**Mouse lung polar metabolites 24 h after bilateral renal ischemia versus sham surgery (negative-ion LC-MS)**

Ischemic acute kidney injury was produced in adult male C57BL/6 mice by clamping both renal pedicles for 22 minutes, and lungs were harvested 24 hours later. Sham controls received the same laparotomy without clamping. Twenty-four hours is around the peak of kidney dysfunction and of the lung inflammation seen in this model.

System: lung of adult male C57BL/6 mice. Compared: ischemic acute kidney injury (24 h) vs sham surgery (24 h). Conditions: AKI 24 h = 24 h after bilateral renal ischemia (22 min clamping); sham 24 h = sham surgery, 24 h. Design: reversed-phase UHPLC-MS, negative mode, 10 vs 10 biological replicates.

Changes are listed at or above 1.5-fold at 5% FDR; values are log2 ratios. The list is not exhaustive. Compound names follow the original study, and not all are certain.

Of 51 compounds compared, 4 were higher and 1 lower in “AKI 24 h” than in “sham 24 h”.

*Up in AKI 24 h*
molecule,log2_ratio
Allantoin,+4.0
Arabinose,+1.8
Ribose,+1.8
Glucose,+0.8

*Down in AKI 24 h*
name,log2_ratio
Glucuronic acid,-0.7

Allantoin, the uricase product of urate and a marker of purine oxidation and oxidative stress, rises about sixteen-fold. Glucose and the pentoses ribose and arabinose, which are not resolved from each other, are also higher. The lungs were not perfused, so retention of solutes in blood during kidney failure may add to these differences.